Title: SM 18:1;O2/22:2;O

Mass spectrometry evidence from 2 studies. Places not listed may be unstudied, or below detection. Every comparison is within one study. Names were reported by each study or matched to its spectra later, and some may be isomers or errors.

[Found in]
  blood plasma (Homo sapiens): 1 study
  melanoma xenograft tumor (Homo sapiens with Mus musculus): 1 study
  blood plasma (Mus musculus): 1 study

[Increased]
  LCT-MCT ketogenic diet vs control diet, in plasma of mice bearing WM47 human melanoma xenografts: 1.6x (n=7)